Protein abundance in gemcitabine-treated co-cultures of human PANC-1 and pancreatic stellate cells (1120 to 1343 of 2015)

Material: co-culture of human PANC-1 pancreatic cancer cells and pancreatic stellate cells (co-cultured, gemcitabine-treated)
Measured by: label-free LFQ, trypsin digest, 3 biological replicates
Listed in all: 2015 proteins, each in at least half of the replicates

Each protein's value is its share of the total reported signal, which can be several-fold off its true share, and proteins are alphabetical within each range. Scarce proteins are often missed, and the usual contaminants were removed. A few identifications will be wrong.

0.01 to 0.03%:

| Gene name | Protein name |
| --- | --- |
| ABCF3 | ATP-binding cassette sub-family F member 3 |
| ABHD10 | Palmitoyl-protein thioesterase ABHD10, mitochondrial |
| ACADVL | Very long-chain specific acyl-CoA dehydrogenase, mitochondrial |
| ACO1 | Cytoplasmic aconitate hydratase |
| ACTL6A | Actin-like protein 6A |
| ADA | Adenosine deaminase |
| ADISSP | Adipose-secreted signaling protein |
| ADSL | Adenylosuccinate lyase |
| AFAP1L2 | Actin filament-associated protein 1-like 2 |
| AK4 | Adenylate kinase 4, mitochondrial |
| AP3D1 | AP-3 complex subunit delta-1 |
| APEH | Acylamino-acid-releasing enzyme |
| ARF5 | ADP-ribosylation factor 5 |
| ARRB1 | Beta-arrestin-1 |
| ATP6V1A | V-type proton ATPase catalytic subunit A |
| ATP6V1B2 | V-type proton ATPase subunit B, brain isoform |
| ATP6V1E1 | V-type proton ATPase subunit E 1 |
| ATP6V1G1 | V-type proton ATPase subunit G 1 |
| BAG2 | BAG family molecular chaperone regulator 2 |
| BAIAP2L1 | BAR/IMD domain-containing adapter protein 2-like 1 |
| BPNT1 | 3'(2'),5'-bisphosphate nucleotidase 1 |
| BROX | BRO1 domain-containing protein BROX |
| C11orf54 | Ester hydrolase C11orf54 |
| C11orf68 | UPF0696 protein C11orf68 |
| CAD | Multifunctional protein CAD |
| CANX | Calnexin |
| CAP2 | Adenylyl cyclase-associated protein 2 |
| CCAR1 | Cell division cycle and apoptosis regulator protein 1 |
| CCDC50 | Coiled-coil domain-containing protein 50 |
| CCDC6 | Coiled-coil domain-containing protein 6 |
| CEP170 | Centrosomal protein of 170 kDa |
| CHMP4A | Charged multivesicular body protein 4a |
| CIAO2B | Cytosolic iron-sulfur assembly component 2B |
| CKAP4 | Cytoskeleton-associated protein 4 |
| CMBL | Carboxymethylenebutenolidase homolog |
| COL1A1 | Collagen alpha-1(I) chain |
| COPE | Coatomer subunit epsilon |
| COX5A | Cytochrome c oxidase subunit 5A, mitochondrial |
| CSK | Tyrosine-protein kinase CSK |
| CSTF2 | Cleavage stimulation factor subunit 2 |
| CUL1 | Cullin-1 |
| CUL4B | Cullin-4B |
| DCPS | m7GpppX diphosphatase |
| DCTN3 | Dynactin subunit 3 |
| DCUN1D1 | DCN1-like protein 1 |
| DDX3X | ATP-dependent RNA helicase DDX3X |
| DDX5 | Probable ATP-dependent RNA helicase DDX5 |
| DHFR | Dihydrofolate reductase |
| DHX15 | ATP-dependent RNA helicase DHX15 |
| DIAPH1 | Protein diaphanous homolog 1 |
| DRAP1 | Dr1-associated corepressor |
| DSP | Desmoplakin |
| DYNC1LI2 | Cytoplasmic dynein 1 light intermediate chain 2 |
| ECI1 | Enoyl-CoA delta isomerase 1, mitochondrial |
| EFTUD2 | 116 kDa U5 small nuclear ribonucleoprotein component |
| EIF2AK2 | Interferon-induced, double-stranded RNA-activated protein kinase |
| ENOPH1 | Enolase-phosphatase E1 |
| EPN1 | Epsin-1 |
| ERH | Enhancer of rudimentary homolog |
| ERRFI1 | ERBB receptor feedback inhibitor 1 |
| FAF1 | FAS-associated factor 1 |
| FAM114A1 | Protein NOXP20 |
| FAM98B | Protein FAM98B |
| FAU | Ubiquitin-like FUBI-ribosomal protein eS30 fusion protein |
| FDXR | NADPH:adrenodoxin oxidoreductase, mitochondrial |
| FERMT2 | Fermitin family homolog 2 |
| FLII | Protein flightless-1 homolog |
| FN3KRP | Ketosamine-3-kinase |
| FOXK1 | Forkhead box protein K1 |
| GEMIN5 | Gem-associated protein 5 |
| GET3 | ATPase GET3 |
| GFM1 | Elongation factor G, mitochondrial |
| GFUS | GDP-L-fucose synthase |
| GNAI2/GNAI1/GNAI3 | Guanine nucleotide-binding protein G(i) subunit alpha-2 |
| GNPDA1 | Glucosamine-6-phosphate deaminase 1 |
| GRN | Progranulin |
| GRSF1 | G-rich sequence factor 1 |
| GSR | Glutathione reductase, mitochondrial |
| GSTK1 | Glutathione S-transferase kappa 1 |
| GTF2F2 | General transcription factor IIF subunit 2 |
| GYG1 | Glycogenin-1 |
| HAGH | Hydroxyacylglutathione hydrolase, mitochondrial |
| HCFC1 | Host cell factor 1 |
| HDAC2 | Histone deacetylase 2 |
| HEBP1 | Heme-binding protein 1 |
| HIBADH | 3-hydroxyisobutyrate dehydrogenase, mitochondrial |
| HMGN4 | High mobility group nucleosome-binding domain-containing protein 4 |
| HNRNPDL | Heterogeneous nuclear ribonucleoprotein D-like |
| HNRNPH2 | Heterogeneous nuclear ribonucleoprotein H2 |
| HSD17B4 | Peroxisomal multifunctional enzyme type 2 |
| IDI1 | Isopentenyl-diphosphate Delta-isomerase 1 |
| INTS13 | Integrator complex subunit 13 |
| IPO9 | Importin-9 |
| IRF2BP2 | Interferon regulatory factor 2-binding protein 2 |
| ISOC2 | Isochorismatase domain-containing protein 2 |
| ISYNA1 | Inositol-3-phosphate synthase 1 |
| ITGA2 | Integrin alpha-2 |
| IVD | Isovaleryl-CoA dehydrogenase, mitochondrial |
| KGD4 | Alpha-ketoglutarate dehydrogenase component 4 |
| KPNA3 | Importin subunit alpha-4 |
| LAMP2 | Lysosome-associated membrane glycoprotein 2 |
| LANCL2 | LanC-like protein 2 |
| LONP1 | Lon protease homolog, mitochondrial |
| LUZP1 | Leucine zipper protein 1 |
| LYPLA1 | Acyl-protein thioesterase 1 |
| LZIC | Protein LZIC |
| MCCC2 | Methylcrotonoyl-CoA carboxylase beta chain, mitochondrial |
| MCM7 | DNA replication licensing factor MCM7 |
| MGMT | Methylated-DNA--protein-cysteine methyltransferase |
| MOB1A/MOB1B | MOB kinase activator 1A |
| MRE11 | Double-strand break repair protein MRE11 |
| MRPS30 | Large ribosomal subunit protein mL65 |
| MYCBP | c-Myc-binding protein |
| MYG1 | MYG1 exonuclease |
| MYO1B | Unconventional myosin-Ib |
| MYOF | Myoferlin |
| NAE1 | NEDD8-activating enzyme E1 regulatory subunit |
| NAGK | N-acetyl-D-glucosamine kinase |
| NEXN | Nexilin |
| NIPSNAP2 | Protein NipSnap homolog 2 |
| NLN | Neurolysin, mitochondrial |
| NNMT | Nicotinamide N-methyltransferase |
| NQO1 | NAD(P)H dehydrogenase [quinone] 1 |
| NUCB1 | Nucleobindin-1 |
| OXSR1 | Serine/threonine-protein kinase OSR1 |
| P3H1 | Prolyl 3-hydroxylase 1 |
| PABPC4 | Polyadenylate-binding protein 4 |
| PAPSS1 | Bifunctional 3'-phosphoadenosine 5'-phosphosulfate synthase 1 |
| PDCD10 | Programmed cell death protein 10 |
| PDHA1 | Pyruvate dehydrogenase E1 component subunit alpha, somatic form, mitochondrial |
| PDIA5 | Protein disulfide-isomerase A5 |
| PDLIM4 | PDZ and LIM domain protein 4 |
| PFAS | Phosphoribosylformylglycinamidine synthase |
| PGM2 | Phosphopentomutase |
| PGP | Glycerol-3-phosphate phosphatase |
| PHF5A | PHD finger-like domain-containing protein 5A |
| PICALM | Phosphatidylinositol-binding clathrin assembly protein |
| PIN4 | Peptidyl-prolyl cis-trans isomerase NIMA-interacting 4 |
| PLS1 | Plastin-1 |
| POGLUT3 | Protein O-glucosyltransferase 3 |
| PPAT | Amidophosphoribosyltransferase |
| PPCS | Phosphopantothenate--cysteine ligase |
| PPID | Peptidyl-prolyl cis-trans isomerase D |
| PPIH | Peptidyl-prolyl cis-trans isomerase H |
| PPP1R11 | E3 ubiquitin-protein ligase PPP1R11 |
| PPP1R2/PPP1R2B | Protein phosphatase inhibitor 2 |
| PPP1R7 | Protein phosphatase 1 regulatory subunit 7 |
| PPP2R5D | Serine/threonine-protein phosphatase 2A 56 kDa regulatory subunit delta isoform |
| PPP3CA | Protein phosphatase 3 catalytic subunit alpha |
| PPP5C | Serine/threonine-protein phosphatase 5 |
| PPP6R3 | Serine/threonine-protein phosphatase 6 regulatory subunit 3 |
| PSMB5 | Proteasome subunit beta type-5 |
| PSMF1 | Proteasome inhibitor PI31 subunit |
| PSPH | Phosphoserine phosphatase |
| PTGR1 | Prostaglandin reductase 1 |
| PTPA | Serine/threonine-protein phosphatase 2A activator |
| PTPN11 | Tyrosine-protein phosphatase non-receptor type 11 |
| PTRHD1 | Putative peptidyl-tRNA hydrolase PTRHD1 |
| RAB14 | Ras-related protein Rab-14 |
| RAD23A | UV excision repair protein RAD23 homolog A |
| RANBP2 | E3 SUMO-protein ligase RanBP2 |
| RAP1GDS1 | Rap1 GTPase-GDP dissociation stimulator 1 |
| RBM14 | RNA-binding protein 14 |
| RBM25 | RNA-binding protein 25 |
| RHEB | GTP-binding protein Rheb |
| RIC8A | Chaperone Ric-8A |
| RNF114 | E3 ubiquitin-protein ligase RNF114 |
| RPE | Ribulose-phosphate 3-epimerase |
| RPL12 | Large ribosomal subunit protein uL11 |
| RPL18 | Large ribosomal subunit protein eL18 |
| RPL18A | Large ribosomal subunit protein eL20 |
| RPL36AL/RPL36A | Ribosomal protein eL42-like |
| RPL38 | Large ribosomal subunit protein eL38 |
| RPRD1B | Regulation of nuclear pre-mRNA domain-containing protein 1B |
| RSU1 | Ras suppressor protein 1 |
| RTN3 | Reticulon-3 |
| SARS2 | Serine--tRNA ligase, mitochondrial |
| SART1 | U4/U6.U5 tri-snRNP-associated protein 1 |
| SDHA | Succinate dehydrogenase [ubiquinone] flavoprotein subunit, mitochondrial |
| SEC23B | Protein transport protein Sec23B |
| SEC24C | Protein transport protein Sec24C |
| SF3A2 | Splicing factor 3A subunit 2 |
| SF3B5 | Splicing factor 3B subunit 5 |
| SH3KBP1 | SH3 domain-containing kinase-binding protein 1 |
| SMAD3 | Mothers against decapentaplegic homolog 3 |
| SMU1 | WD40 repeat-containing protein SMU1 |
| SNRPA1 | U2 small nuclear ribonucleoprotein A' |
| SNX5 | Sorting nexin-5 |
| SNX9 | Sorting nexin-9 |
| SORD | Sorbitol dehydrogenase |
| SPR | Sepiapterin reductase |
| SRP54 | Signal recognition particle subunit SRP54 |
| SRP68 | Signal recognition particle subunit SRP68 |
| SRSF2 | Serine/arginine-rich splicing factor 2 |
| SRSF3 | Serine/arginine-rich splicing factor 3 |
| TBCE | Tubulin-specific chaperone E |
| TCEAL3/TCEAL5 | Transcription elongation factor A protein-like 3 |
| TCERG1 | Transcription elongation regulator 1 |
| TCOF1 | Treacle protein |
| TFRC | Transferrin receptor protein 1 |
| TJP1 | Tight junction protein 1 |
| TMPO | Lamina-associated polypeptide 2, isoform alpha |
| TOLLIP | Toll-interacting protein |
| TP53 | Cellular tumor antigen p53 |
| TPD52 | Tumor protein D52 |
| TRIP10 | Cdc42-interacting protein 4 |
| TSC22D1 | TSC22 domain family protein 1 |
| TSNAX | Translin-associated protein X |
| UACA | Uveal autoantigen with coiled-coil domains and ankyrin repeats |
| UBA3 | NEDD8-activating enzyme E1 catalytic subunit |
| UBE2O | (E3-independent) E2 ubiquitin-conjugating enzyme |
| UBFD1 | Ubiquitin domain-containing protein UBFD1 |
| UBL4A | Ubiquitin-like protein 4A |
| UBR4 | E3 ubiquitin-protein ligase UBR4 |
| UCHL3 | Ubiquitin carboxyl-terminal hydrolase isozyme L3 |
| UFD1 | Ubiquitin recognition factor in ER-associated degradation protein 1 |
| UGGT1 | UDP-glucose:glycoprotein glucosyltransferase 1 |
| UMPS | Uridine 5'-monophosphate synthase |
| USP7 | Ubiquitin carboxyl-terminal hydrolase 7 |
| VPS37B | Vacuolar protein sorting-associated protein 37B |
| VTA1 | Vacuolar protein sorting-associated protein VTA1 homolog |
| XPO5 | Exportin-5 |
| YAP1 | Transcriptional coactivator YAP1 |
| ZNF207 | BUB3-interacting and GLEBS motif-containing protein ZNF207 |